# Stard5, StAR-related lipid transfer protein 5, Mus musculus

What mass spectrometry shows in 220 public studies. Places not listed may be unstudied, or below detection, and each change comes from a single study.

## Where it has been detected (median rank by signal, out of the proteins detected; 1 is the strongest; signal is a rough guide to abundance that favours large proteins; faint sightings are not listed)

• splenic red pulp macrophages | rank 930 of 6400 (1 study)
• lung fibroblasts | rank 1400 of 7100 (1 study)
• intestine | rank 1500 of 7600 (3 studies, 1200 to 3600)
• primary hepatocytes | rank 1200 of 4900 (2 studies, 820 to 1600)
• cecum | rank 1200 of 4200 (1 study)
• BV-2 cells | rank 2000 of 8100 (1 study)
• skin | rank 1600 of 5400 (2 studies, 1100 to 2200)
• granulosa cells | rank 1300 of 3200 (1 study)
• liver | rank 1600 of 4800 (80 studies, middle half 1300 to 1900)
• bone marrow-derived dendritic cells (Mus musculus with Murine coronavirus) | rank 1400 of 2600 (1 study)
• spleen | rank 2300 of 7500 (9 studies, middle half 2200 to 3100)
• large intestine | rank 2400 of 7300 (1 study)
• kidney | rank 2100 of 5500 (20 studies, middle half 1700 to 2400)
• colon | rank 2500 of 7500 (5 studies, 2100 to 3200)
• bone marrow-derived dendritic cells | rank 1500 of 2600 (1 study)
• midbrain | rank 2200 of 5100 (1 study)
• alveolar macrophages | rank 1900 of 4000 (1 study)
• renal proximal tubule cells | rank 1400 of 2000 (1 study)
• marginal zone B cells | rank 2200 of 4900 (1 study)
• splenic marginal zone B cells | rank 2200 of 4900 (1 study)
• gonadal adipose tissue | rank 2600 of 6400 (1 study)
• immortalized bone marrow-derived macrophages | rank 1900 of 3500 (3 studies, 1600 to 4400)
• thymus | rank 3000 of 7900 (2 studies, 2600 to 3300)
• glomerulus | rank 2900 of 7400 (2 studies, 2300 to 3600)
• gonadal white adipocytes | rank 3000 of 7600 (1 study)
• hippocampus | rank 2800 of 6600 (5 studies, 2500 to 4200)
• cultured microglia | rank 2900 of 7000 (1 study)
• paw skin | rank 3000 of 6900 (2 studies, 2700 to 3200)
• peritoneal macrophages | rank 3000 of 6800 (1 study)
• cortical astrocytes | rank 2900 of 6500 (1 study)
• bone marrow-derived macrophages | rank 2900 of 6200 (7 studies, 1900 to 5300)
• hepatocytes | rank 2600 of 5300 (4 studies, 500 to 4000)
• cortical thymic epithelial cells | rank 2000 of 2900 (1 study)
• sciatic nerve | rank 3100 of 6700 (4 studies, 2300 to 3700)
• cortex | rank 3100 of 6700 (1 study)
• Hoxb8-derived macrophages | rank 2700 of 5100 (2 studies, 2600 to 2900)
• stomach | rank 3400 of 7700 (3 studies, 2400 to 3500)
• jejunum | rank 3400 of 7600 (2 studies, 2500 to 4300)
• ovary | rank 3000 of 5900 (1 study)
• cortical cultures (Mus musculus with Human alphaherpesvirus 1) | rank 2500 of 4100 (1 study)
• pericytes | rank 2800 of 5000 (1 study)
• liver sinusoidal endothelial cells | rank 3200 of 6500 (1 study)
• brown adipose tissue | rank 3100 of 6000 (4 studies, 2500 to 4600)
• IMG microglial cells | rank 3600 of 8100 (1 study)
• intestinal epithelial cells | rank 3500 of 7300 (1 study)
• RAW264.7 cells | rank 2500 of 3800 (2 studies, 1800 to 3200)
• colon epithelial cells | rank 3500 of 7300 (2 studies, 3400 to 3600)
• cortical cultures | rank 2700 of 4200 (1 study)
• small intestine | rank 3200 of 6000 (2 studies, 2900 to 3400)
• Hoxb8-derived neutrophils | rank 2600 of 3900 (1 study)
• spleen B cells | rank 3100 of 5300 (1 study)
• neuroblastoma tumor | rank 3800 of 8200 (2 studies, 1800 to 5800)
• intestinal crypts | rank 2700 of 4100 (1 study)
• cytotoxic T cells | rank 3500 of 6800 (2 studies, 3300 to 3600)
• preosteoclasts | rank 3200 of 5600 (1 study)
• epididymal white adipose tissue | rank 3500 of 6700 (2 studies, 2700 to 4300)
• immortalized macrophages | rank 3000 of 4900 (1 study)
• B cells | rank 3400 of 6000 (1 study)
• bone marrow | rank 3900 of 7600 (2 studies, 3400 to 4300)
• E0771 cells | rank 3500 of 6000 (1 study)
• pancreas | rank 3900 of 7400 (2 studies, 3400 to 4400)
• testis | rank 4200 of 8400 (3 studies, 2500 to 5700)
• pluripotent stem cells | rank 3800 of 7000 (1 study)
• NSC-34 cells | rank 3700 of 6300 (1 study)
• spinal cord stem cell cultures | rank 4100 of 7700 (1 study)
• subcutaneous white adipose tissue | rank 3600 of 6100 (3 studies, 3000 to 5100)
• pancreatic islets | rank 4300 of 8400 (3 studies, 3400 to 4300)
• MutuDC cells | rank 3800 of 6400 (1 study)
• kidney tubules | rank 3900 of 6600 (1 study)
• lung | rank 4400 of 8200 (6 studies, 2600 to 6400)
• microglia | rank 4300 of 7800 (2 studies, 3800 to 4700)
• macrophages | rank 3600 of 5500 (2 studies)
• cerebellum | rank 3900 of 6300 (2 studies, 3500 to 4200)
• podocytes | rank 4300 of 7400 (1 study)
• N9 microglia | rank 4000 of 6300 (1 study)
• kidney glomerulus | rank 4800 of 8800 (1 study)
• proximal colon | rank 3900 of 5900 (1 study)
• CD4+ T cells | rank 4300 of 7100 (3 studies, 3600 to 5000)
• embryonic stem cells | rank 3800 of 5600 (3 studies, 1700 to 5300)
• B16 cells | rank 3900 of 5600 (1 study)
• activated B cells | rank 4700 of 7800 (2 studies, 4200 to 5100)
• CD8+ T cells | rank 4500 of 7100 (4 studies, 4300 to 4700)
• cerebral cortex | rank 4500 of 7000 (2 studies, 4500 to 4600)
• Th2 cells | rank 4600 of 7200 (1 study)
• visceral adipose tissue | rank 5100 of 8700 (1 study)
• brain | rank 5400 of 9400 (3 studies, 4500 to 6600)
• spinal cord macrophages | rank 5300 of 8400 (1 study)
• subcutaneous adipose tissue | rank 5500 of 8700 (1 study)
• embryonic fibroblasts | rank 5700 of 9000 (1 study)
• mammary xenograft tumor (Homo sapiens with Mus musculus) | rank 5600 of 8100 (1 study)
• blood progenitor cells | rank 5700 of 8300 (1 study)
• glomeruli | rank 6700 of 9700 (1 study)

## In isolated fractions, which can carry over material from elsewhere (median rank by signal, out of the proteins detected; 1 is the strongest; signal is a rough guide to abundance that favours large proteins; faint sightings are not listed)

• kidney, nuclear extract | rank 1500 of 7200 (1 study)
• liver, cytoplasm | rank 2000 of 6600 (1 study)

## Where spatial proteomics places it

• cytoplasm | liver

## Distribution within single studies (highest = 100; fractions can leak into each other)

• BV-2 cells 100, cultured microglia 58, microglia 8
• liver 100, kidney 63, brain 24
• liver 100, kidney 51, large intestine 28, stomach 26, down to brain 8
• sciatic nerve 100, paw skin 74, dorsal spinal cord 26, dorsal root ganglion 24

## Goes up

• MYCi361 vs untreated, both activated — primary B cells from mouse lymph nodes — 2.2x (n=3)
• TLR9 ligand added vs none, in wild-type B cells stimulated with anti-IgM and anti-CD40 — splenic CD23+ B cells from mice, purified and stimulated in vitro — 2.7x (n=4)
• TLR9 ligand added vs none, in Rock1 knockout B cells stimulated with anti-IgM and anti-CD40 — splenic CD23+ B cells from mice, purified and stimulated in vitro — 2.9x (n=4)
• 5 uM corticosterone (24 h) vs medium control — mouse brain endothelial bEnd.3 cells — 1.7x (n=5)
• FOXK1 overexpression vs empty vector, non-stimulated — primary CD4+ T cells from mice transduced with a Foxk1 vector vs primary CD4+ T cells from mice transduced with an empty vector — 1.6x (n=4)
• SGC-0946 vs DMSO — mouse CD8 T cells activated and expanded in culture for 8 days — 1.7x (n=4)
• lysolecithin lesion at 7 dpi vs no injection — corpus callosum of mice — quantified only in 7 dpi (n=4)
• lysolecithin lesion at 14 dpi vs no injection — corpus callosum of mice — quantified only in 14 dpi (n=5)
• heterozygous Chchd10 mutant knock-in vs wild type — heart tissue of mice — 1.4x (n=4)
• Barth syndrome model vs wild type, both given solvent — heart tissue of mice — quantified only in Barth model (n=3)
• day 4 neutrophils vs day 0 progenitors, control cells — neutrophils differentiated from mouse Hoxb8 cells for 4 days vs mouse Hoxb8 cell-derived progenitors, before differentiation — quantified only in d4 control (n=3)
• LPS (24 h) vs untreated, in wild type cells — immortalized adult-derived mouse microglial (IMG) cells — 1.8x (n=3)
• late 1-cell embryo vs MII oocyte — mouse oocytes and preimplantation embryos — 2x (n=3)
• Slc6a6 (TauT) knockout vs wild type — Lin-negative leukemia stem cells sorted from spleens of leukemic mice — 2.3x (n=5)
• 32 °C vs 37 °C, both in 350 mOsm/l medium — quiescent primary lung fibroblasts from mice, grown to confluence in culture — 1.3x (n=2)
• Neisseria OMVs (50 µg/mL, 24 h) vs PBS — mouse macrophages in culture — 3.3x (n=3)
• CpG vs mock — MutuDC dendritic cell line from mouse — 3.4x (n=3)
• valinomycin vs vehicle — mouse NIH-3T3 fibroblasts — quantified only in Valinomycin (n=3)
• 4 weeks vs 1 week of age — spleen of C57BL/6J mice — 2.1x (n=10)
• NHWD870 (4 mg/kg, 3 weeks) vs untreated — testis of six-week-old male C57 mice — 1.5x (n=3)

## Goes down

• anti-CD40 + IL-4 (40 h) vs naive — B cells purified from lymph nodes of adult C57BL/6 mice — 1.8x (n=3)
• anti-IgM (40 h) vs naive — B cells purified from lymph nodes of adult C57BL/6 mice — 2.3x (n=3)
• anti-IgM + anti-CD40 (40 h) vs naive — B cells purified from lymph nodes of adult C57BL/6 mice — 1.8x (n=3)
• anti-IgM + anti-CD40 + IL-4 (40 h) vs naive — B cells purified from lymph nodes of adult C57BL/6 mice — 2.5x (n=3)
• anti-IgM + IL-4 (40 h) vs naive — B cells purified from lymph nodes of adult C57BL/6 mice — 2.7x (n=3)
• DSS colitis day 80 vs healthy — decellularized extracellular matrix of colon from mice — 2.1x (n=5)
• oxaliplatin (50 uM, 48 h) vs vehicle — cultured dorsal root ganglion explants of adult wild-type mice — 1.5x (n=4)
• oxaliplatin (25 uM, 48 h) vs vehicle — cultured dorsal root ganglion explants of adult wild-type mice — 2.1x (n=4)
• 4 weeks high-fat diet then 4 weeks chow vs 8 weeks regular chow — epididymal visceral white adipose tissue of mice — 1.5x (n=5)
• long-acting glucagon analogue vs vehicle, wild type on high-fat diet — liver of mice — 1.6x (n=4)
• GCN2iB vs DMSO, in normal arginine medium — mouse MBEC4 brain microvascular endothelial cells — 2.8x (n=3)
• GCN2iB vs DMSO, in low arginine medium — mouse MBEC4 brain microvascular endothelial cells — 1.9x (n=3)
• 24 h 2D culture of primary hepatocytes vs whole liver — primary hepatocytes isolated from liver of adult male C57BL/6NTac mice and 2D-cultured vs liver of adult male C57BL/6NTac mice — 2.8x (n=8)
• early diplotene vs late pachytene spermatocytes — sorted male germ cells from mouse testis — 1.7x (n=3)

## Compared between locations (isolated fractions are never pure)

• distal vs proximal colon epithelium — Mus musculus — 2.5x lower (n=4)
• kidney vs brain — Mus musculus — 2.6x higher (n=2)
• kidney vs liver, ZT4 — Mus musculus nuclear extract — 1.5x higher (n=3)
• liver vs brain — Mus musculus — 4.1x higher (n=2)
• lung vs liver, ZT7 — Mus musculus nuclear extract — 3.1x lower (n=3)
• lung vs liver, ZT10 — Mus musculus nuclear extract — 11x lower (n=3)